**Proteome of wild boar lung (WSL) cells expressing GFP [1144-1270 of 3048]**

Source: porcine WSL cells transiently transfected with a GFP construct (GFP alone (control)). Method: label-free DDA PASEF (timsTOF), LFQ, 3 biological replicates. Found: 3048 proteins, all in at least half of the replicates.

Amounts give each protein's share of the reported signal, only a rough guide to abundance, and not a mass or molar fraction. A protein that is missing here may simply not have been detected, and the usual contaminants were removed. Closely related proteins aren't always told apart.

1144. ENSSSCP00000072621 ENSSSCG00000008971 USO1 vesicle transport factor - VGNC Symbol VGNC:94741 | 150 ppm
1145. ENSSSCP00000037240 ENSSSCG00000040186 chromosome 5 C12orf57 homolog - VGNC Symbol VGNC:86045 | 150 ppm
1146. ENSSSCP00000071701 ENSSSCG00000006358 NADH:ubiquinone oxidoreductase core subunit S2 - VGNC Symbol VGNC:90650 | 150 ppm
1147. ENSSSCP00000011962 ENSSSCG00000011213 DNA topoisomerase II beta - VGNC Symbol VGNC:94311 | 150 ppm
1148. ENSSSCP00000034985 ENSSSCG00000006790 WD repeat domain 77 - VGNC Symbol VGNC:94942 | 150 ppm
1149. ENSSSCP00000022104 ENSSSCG00000023660 poly(ADP-ribose) polymerase 1 - VGNC Symbol VGNC:96677 | 150 ppm
1150. ENSSSCP00000006926 ENSSSCG00000006499 late endosomal/lysosomal adaptor MAPK and MTOR activator 2 - VGNC Symbol VGNC:89630 | 150 ppm
1151. SFXN1 Sideroflexin-1 | 150 ppm
1152. ENSSSCP00000025445 ENSSSCG00000028920 DNA polymerase delta interacting protein 2 - VGNC Symbol VGNC:91629 | 150 ppm
1153. ENSSSCP00000027943 ENSSSCG00000047420 copine 1 - NCBI gene (formerly Entrezgene) 100233174 | 140 ppm
1154. ENSSSCP00000048352 ENSSSCG00000015823 of 1 Hsap:RAB11 family interacting protein 1 - HGNC:30265 | 140 ppm
1155. ENSSSCP00000067053 ENSSSCG00000014252 proline rich coiled-coil 1 - VGNC Symbol VGNC:91864 | 140 ppm
1156. ENSSSCP00000021889 ENSSSCG00000029944 fatty acid synthase - VGNC Symbol VGNC:88016 | 140 ppm
1157. ENSSSCP00000057773 ENSSSCG00000015892 proteasome 26S subunit non-ATPase 14 - VGNC Symbol VGNC:95823 | 140 ppm
1158. ENSSSCP00000069142 ENSSSCG00000036669 descr. not available | 140 ppm
1159. ENSSSCP00000009266 ENSSSCG00000008692 adducin 1 - VGNC Symbol VGNC:85116 | 140 ppm
1160. ENSSSCP00000013553 ENSSSCG00000012746 of 1 Hsap:vacuolar ATPase assembly factor VMA21 - HGNC:22082 | 140 ppm, found in 2 of 3
1161. ENSSSCP00000029823 ENSSSCG00000011314 leucine zipper transcription factor like 1 - VGNC Symbol VGNC:89926 | 140 ppm
1162. ENSSSCP00000061423 ENSSSCG00000017822 replication protein A1 - VGNC Symbol VGNC:92413 | 140 ppm
1163. ENSSSCP00000055785 ENSSSCG00000032768 EBP cholestenol delta-isomerase - NCBI gene (formerly Entrezgene) 100312968 | 140 ppm, found in 2 of 3
1164. ENSSSCP00000023941 ENSSSCG00000022559 ubiquitin specific peptidase 14 - VGNC Symbol VGNC:94747 | 140 ppm
1165. ENSSSCP00000010572 ENSSSCG00000009906 serine and arginine rich splicing factor 9 - NCBI gene (formerly Entrezgene) 100154637 | 140 ppm
1166. ENSSSCP00000046733 ENSSSCG00000016100 NADH:ubiquinone oxidoreductase subunit B3 - HGNC:7698 | 140 ppm
1167. ENSSSCP00000035585 ENSSSCG00000012848 EPS8 like 2 - VGNC Symbol VGNC:87751 | 140 ppm
1168. CYB5A Cytochrome b5 | 140 ppm
1169. ENSSSCP00000025944 ENSSSCG00000027689 spermidine synthase - VGNC Symbol VGNC:98623 | 140 ppm
1170. ENSSSCP00000003631 ENSSSCG00000003348 descr. not available | 140 ppm
1171. ENSSSCP00000048350 ENSSSCG00000040103 guided entry of tail-anchored proteins factor 4 - VGNC Symbol VGNC:88418 | 140 ppm
1172. ENSSSCP00000026013 ENSSSCG00000001679 exportin 5 - VGNC Symbol VGNC:95005 | 140 ppm
1173. ENSSSCP00000058117 ENSSSCG00000025652 cadherin 1 - VGNC Symbol VGNC:86473 | 140 ppm
1174. ENSSSCP00000000036 ENSSSCG00000000034 tubulin tyrosine ligase like 12 - VGNC Symbol VGNC:94568 | 140 ppm
1175. ENSSSCP00000033663 ENSSSCG00000016049 3-hydroxyisobutyryl-CoA hydrolase - VGNC Symbol VGNC:96343 | 140 ppm
1176. ENSSSCP00000026684 ENSSSCG00000021161 CDC28 protein kinase regulatory subunit 2 - HGNC:2000 | 140 ppm
1177. ENSSSCP00000036490 ENSSSCG00000034898 myeloid derived growth factor - VGNC Symbol VGNC:90506 | 140 ppm
1178. ENSSSCP00000027191 ENSSSCG00000025638 ubiquitin conjugating enzyme E2 Z - VGNC Symbol VGNC:98395 | 140 ppm
1179. ENSSSCP00000071808 ENSSSCG00000010470 insulin degrading enzyme - VGNC Symbol VGNC:89025 | 140 ppm
1180. ENSSSCP00000010279 ENSSSCG00000009628 cell cycle and apoptosis regulator 2 - VGNC Symbol VGNC:86239 | 140 ppm
1181. ENSSSCP00000020037 ENSSSCG00000028214 of 1 Hsap:MAGE family member B2 - HGNC:6809 | 140 ppm
1182. ENSSSCP00000042197 ENSSSCG00000026784 lamin B2 - VGNC Symbol VGNC:89761 | 140 ppm
1183. ENSSSCP00000046470 ENSSSCG00000014899 prolylcarboxypeptidase - VGNC Symbol VGNC:91771 | 140 ppm
1184. ENSSSCP00000047516 ENSSSCG00000027293 transportin 1 - VGNC Symbol VGNC:94287 | 140 ppm
1185. ENSSSCP00000058322 ENSSSCG00000028423 RB binding protein 4 chromatin remodeling factor - VGNC Symbol VGNC:98598 | 140 ppm, found in 2 of 3
1186. ENSSSCP00000065451 ENSSSCG00000015387 transformer 2 alpha homolog - VGNC Symbol VGNC:94353 | 140 ppm, found in 2 of 3
1187. ENSSSCP00000062853 ENSSSCG00000036256 mitotic arrest deficient 2 like 1 - VGNC Symbol VGNC:89939 | 140 ppm
1188. ENSSSCP00000006461 ENSSSCG00000006051 collagen triple helix repeat containing 1 - VGNC Symbol VGNC:87061 | 140 ppm, found in 2 of 3
1189. ENSSSCP00000045811 ENSSSCG00000032806 NudC domain containing 2 - VGNC Symbol VGNC:90950 | 140 ppm
1190. ENSSSCP00000037990 ENSSSCG00000036967 ADP ribosylation factor like GTPase 8A - VGNC Symbol VGNC:96067 | 140 ppm
1191. ENSSSCP00000031287 ENSSSCG00000030197 CD2 associated protein - VGNC Symbol VGNC:86406 | 140 ppm
1192. ENSSSCP00000000145 ENSSSCG00000000141 eukaryotic translation initiation factor 3 subunit D - VGNC Symbol VGNC:87616 | 140 ppm
1193. ENSSSCP00000014357 ENSSSCG00000013508 SH3 domain containing GRB2 like 1 endophilin A2 - VGNC Symbol VGNC:92823 | 140 ppm
1194. ENSSSCP00000053555 ENSSSCG00000010874 adenylosuccinate synthase 2 - VGNC Symbol VGNC:96206 | 140 ppm
1195. ENSSSCP00000032744 ENSSSCG00000012943 mitochondrial ribosomal protein L11 - VGNC Symbol VGNC:90350 | 140 ppm
1196. ENSSSCP00000023292 ENSSSCG00000009834 ataxin 2 - VGNC Symbol VGNC:85690 | 140 ppm
1197. ENSSSCP00000048349 ENSSSCG00000039745 heme oxygenase 1 - VGNC Symbol VGNC:98036 | 140 ppm
1198. ENSSSCP00000053141 ENSSSCG00000015857 UDP-glucose glycoprotein glucosyltransferase 1 - VGNC Symbol VGNC:95646 | 140 ppm
1199. ENSSSCP00000072832 ENSSSCG00000014411 leucyl-tRNA synthetase 1 - VGNC Symbol VGNC:89643 | 140 ppm
1200. ENSSSCP00000011518 ENSSSCG00000010802 ubiquitin C-terminal hydrolase L5 - NCBI gene (formerly Entrezgene) 100144472 | 140 ppm
1201. ENSSSCP00000003344 ENSSSCG00000003089 translocase of outer mitochondrial membrane 40 - VGNC Symbol VGNC:94305 | 140 ppm
1202. ENSSSCP00000065382 ENSSSCG00000028007 RNA polymerase I and III subunit C - VGNC Symbol VGNC:91644 | 140 ppm
1203. ENSSSCP00000058896 ENSSSCG00000005478 DNA polymerase epsilon 3 accessory subunit - VGNC Symbol VGNC:103154 | 140 ppm
1204. ENSSSCP00000000968 ENSSSCG00000000905 NADH:ubiquinone oxidoreductase subunit A12 - VGNC Symbol VGNC:103305 | 140 ppm
1205. ENSSSCP00000002703 ENSSSCG00000002496 glutaredoxin 5 - VGNC Symbol VGNC:88496 | 140 ppm
1206. ENSSSCP00000029498 ENSSSCG00000012840 CD151 molecule - VGNC Symbol VGNC:96613 | 140 ppm
1207. ENSSSCP00000036620 ENSSSCG00000024972 coiled-coil domain containing 25 - VGNC Symbol VGNC:86288 | 140 ppm
1208. ENSSSCP00000024240 ENSSSCG00000026626 retention in endoplasmic reticulum sorting receptor 1 - VGNC Symbol VGNC:92215 | 140 ppm
1209. ENSSSCP00000034822 ENSSSCG00000027487 linker for activation of T cells family member 2 - VGNC Symbol VGNC:89647 | 140 ppm
1210. ENSSSCP00000070215 ENSSSCG00000027128 lon peptidase 1 mitochondrial - VGNC Symbol VGNC:89775 | 140 ppm
1211. ENSSSCP00000031130 ENSSSCG00000016075 splicing factor 3b subunit 1 - VGNC Symbol VGNC:95492 | 140 ppm
1212. ENSSSCP00000010611 ENSSSCG00000009944 coronin 1C - VGNC Symbol VGNC:86914 | 140 ppm
1213. ENSSSCP00000003276 ENSSSCG00000029070 platelet activating factor acetylhydrolase 1b catalytic subunit 3 - VGNC Symbol VGNC:91152 | 140 ppm
1214. ENSSSCP00000072473 ENSSSCG00000015056 RNA exonuclease 2 - VGNC Symbol VGNC:92228 | 140 ppm
1215. ENSSSCP00000045344 ENSSSCG00000006074 serine/threonine kinase 3 - VGNC Symbol VGNC:98347 | 140 ppm
1216. ENSSSCP00000003958 ENSSSCG00000003653 NADH:ubiquinone oxidoreductase subunit S5 - VGNC Symbol VGNC:90653 | 140 ppm
1217. ENSSSCP00000013564 ENSSSCG00000012757 of 1 Hsap:centrin 2 - HGNC:1867 | 140 ppm
1218. ENSSSCP00000064099 ENSSSCG00000008559 transmembrane protein 214 - VGNC Symbol VGNC:94139 | 130 ppm
1219. ENSSSCP00000072024 ENSSSCG00000011572 SEC13 homolog nuclear pore and COPII coat complex component - VGNC Symbol VGNC:92668 | 130 ppm
1220. ENSSSCP00000065385 ENSSSCG00000011963 translocase of outer mitochondrial membrane 70 - VGNC Symbol VGNC:94307 | 130 ppm
1221. ENSSSCP00000058405 ENSSSCG00000039659 translocase of inner mitochondrial membrane 10 - HGNC:11814 | 130 ppm
1222. ENSSSCP00000006809 ENSSSCG00000006386 COPI coat complex subunit alpha - VGNC Symbol VGNC:86895 | 130 ppm
1223. ENSSSCP00000031553 ENSSSCG00000035134 mitochondrial ribosomal protein S7 - VGNC Symbol VGNC:90400 | 130 ppm
1224. ENSSSCP00000031329 ENSSSCG00000009870 serine dehydratase like - VGNC Symbol VGNC:92665 | 130 ppm
1225. ENSSSCP00000006625 ENSSSCG00000006214 ribosome biosis regulator 1 homolog - VGNC Symbol VGNC:92469 | 130 ppm
1226. ENSSSCP00000023931 ENSSSCG00000021587 mesoderm development LRP chaperone - VGNC Symbol VGNC:90147 | 130 ppm
1227. ENSSSCP00000060163 ENSSSCG00000033791 inositol monophosphatase 1 - VGNC Symbol VGNC:89125 | 130 ppm
1228. ENSSSCP00000024438 ENSSSCG00000003199 adaptor related protein complex 2 subunit alpha 1 - VGNC Symbol VGNC:85383 | 130 ppm
1229. ENSSSCP00000073129 ENSSSCG00000016679 of 2 Hsap:gamma-glutamylcyclotransferase - HGNC:21705 | 130 ppm
1230. ENSSSCP00000025452 ENSSSCG00000022126 epidermal growth factor receptor - VGNC Symbol VGNC:87587 | 130 ppm
1231. ENSSSCP00000003413 ENSSSCG00000003150 nucleobindin 1 - VGNC Symbol VGNC:90946 | 130 ppm
1232. ENSSSCP00000000382 ENSSSCG00000000365 ORMDL sphingolipid biosynthesis regulator 2 - VGNC Symbol VGNC:103307 | 130 ppm
1233. SDHC Succinate dehydrogenase cytochrome b560 subunit, mitochondrial | 130 ppm
1234. ENSSSCP00000011683 ENSSSCG00000010955 golgi membrane protein 1 - VGNC Symbol VGNC:95640 | 130 ppm
1235. ENSSSCP00000027867 ENSSSCG00000027051 ER membrane protein complex subunit 7 - VGNC Symbol VGNC:87672 | 130 ppm
1236. ENSSSCP00000065825 ENSSSCG00000017073 family with sequence similarity 114 member A2 - VGNC Symbol VGNC:87891 | 130 ppm
1237. ENSSSCP00000074403 ENSSSCG00000023110 UBX domain protein 1 - VGNC Symbol VGNC:94674 | 130 ppm
1238. ENSSSCP00000072826 ENSSSCG00000003583 replication protein A2 - VGNC Symbol VGNC:92414 | 130 ppm
1239. ENSSSCP00000036775 ENSSSCG00000014016 sequestosome 1 - VGNC Symbol VGNC:93445 | 130 ppm
1240. ENSSSCP00000052675 ENSSSCG00000031602 DnaJ heat shock protein family (Hsp40) member C5 - HGNC:16235 | 130 ppm
1241. ENSSSCP00000047747 ENSSSCG00000016266 calcium binding protein 39 - VGNC Symbol VGNC:95936 | 130 ppm
1242. ENSSSCP00000067812 ENSSSCG00000003643 splicing factor 3a subunit 3 - VGNC Symbol VGNC:92770 | 130 ppm
1243. ENSSSCP00000019779 ENSSSCG00000021461 SNF8 subunit of ESCRT-II - VGNC Symbol VGNC:93288 | 130 ppm
1244. ENSSSCP00000000165 ENSSSCG00000000158 RNA 2 3-cyclic phosphate and 5-OH ligase - VGNC Symbol VGNC:92492 | 130 ppm
1245. ENSSSCP00000010752 ENSSSCG00000010079 protein phosphatase Mg2+/Mn2+ dependent 1F - VGNC Symbol VGNC:91706 | 130 ppm
1246. ENSSSCP00000031641 ENSSSCG00000009770 eukaryotic translation initiation factor 2B subunit alpha - HGNC:3257 | 130 ppm
1247. ENSSSCP00000055743 ENSSSCG00000006261 transcription elongation factor A1 - VGNC Symbol VGNC:93811 | 130 ppm
1248. ENSSSCP00000052977 ENSSSCG00000025842 sperm associated antigen 8 - VGNC Symbol VGNC:93373 | 130 ppm
1249. ENSSSCP00000067217 ENSSSCG00000033733 of 1 Hsap:high mobility group nucleosome binding domain 1 - HGNC:4984 | 130 ppm
1250. ENSSSCP00000074446 ENSSSCG00000023556 SPT5 homolog DSIF elongation factor subunit - VGNC Symbol VGNC:93625 | 130 ppm
1251. ENSSSCP00000040023 ENSSSCG00000003377 acyl-CoA thioesterase 7 - VGNC Symbol VGNC:96893 | 130 ppm
1252. ENSSSCP00000066878 ENSSSCG00000038973 protein phosphatase 1 regulatory subunit 12A - VGNC Symbol VGNC:91719 | 130 ppm
1253. ENSSSCP00000004484 ENSSSCG00000004150 heme binding protein 2 - VGNC Symbol VGNC:103106 | 130 ppm
1254. ENSSSCP00000002650 ENSSSCG00000002449 NADH:ubiquinone oxidoreductase subunit B1 - HGNC:7695 | 130 ppm
1255. ENSSSCP00000011384 ENSSSCG00000010685 TIA1 cytotoxic granule associated RNA binding protein like 1 - HGNC:11804 | 130 ppm
1256. ENSSSCP00000052512 ENSSSCG00000000522 nucleosome assembly protein 1 like 1 - VGNC Symbol VGNC:90576 | 130 ppm
1257. ENSSSCP00000041371 ENSSSCG00000038465 VAMP associated protein A - VGNC Symbol VGNC:94799 | 130 ppm
1258. ENSSSCP00000028530 ENSSSCG00000001346 ATP binding cassette subfamily F member 1 - VGNC Symbol VGNC:84966 | 130 ppm
1259. ENSSSCP00000052037 ENSSSCG00000011769 FMR1 autosomal homolog 1 - HGNC:4023 | 130 ppm
1260. ENSSSCP00000043836 ENSSSCG00000011233 dynein cytoplasmic 1 light intermediate chain 1 - VGNC Symbol VGNC:87497 | 130 ppm
1261. ENSSSCP00000044399 ENSSSCG00000004163 BCL2 associated transcription factor 1 - VGNC Symbol VGNC:85787 | 130 ppm
1262. ENSSSCP00000010794 ENSSSCG00000010121 ubiquitin recognition factor in ER associated degradation 1 - VGNC Symbol VGNC:94683 | 130 ppm
1263. ENSSSCP00000070175 ENSSSCG00000013475 nicalin - VGNC Symbol VGNC:90613 | 130 ppm
1264. ENSSSCP00000060653 ENSSSCG00000029279 G protein subunit alpha 11 - VGNC Symbol VGNC:88517 | 130 ppm
1265. ENSSSCP00000015965 ENSSSCG00000015040 6-pyruvoyltetrahydropterin synthase - HGNC:9689 | 130 ppm
1266. ENSSSCP00000021462 ENSSSCG00000022107 chromatin target of PRMT1 - VGNC Symbol VGNC:86687 | 130 ppm
1267. RPL7L1 Large ribosomal subunit protein uL30 | 130 ppm
1268. ENSSSCP00000059126 ENSSSCG00000025108 glucose-6-phosphate dehydrogenase - VGNC Symbol VGNC:88292 | 130 ppm
1269. ENSSSCP00000054974 ENSSSCG00000025667 F-box protein 2 - VGNC Symbol VGNC:88034 | 130 ppm
1270. ENSSSCP00000012019 ENSSSCG00000011274 catenin beta 1 - VGNC Symbol VGNC:87065 | 130 ppm